## eam – Glutamate 2,3-aminomutase, Clostridioides difficile

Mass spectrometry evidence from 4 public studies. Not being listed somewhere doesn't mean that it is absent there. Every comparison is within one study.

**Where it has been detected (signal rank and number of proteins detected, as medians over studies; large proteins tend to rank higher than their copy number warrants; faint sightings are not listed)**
cultured cells: no. 700 of 1600 (3 studies, 200 to 760)
cultured cells (Clostridioides difficile with Agathobacter rectalis): no. 970 of 1700 (1 study)

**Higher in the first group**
spores of Clostridioides difficile 630 vs vegetative cells of Clostridioides difficile 630 grown in culture; spores vs vegetative cells: 3.2x (n=3)

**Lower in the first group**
Clostridioides difficile 630 grown anaerobically in mGAM medium; co-culture with Agathobacter rectalis vs mono-culture: 1.5x (n=4)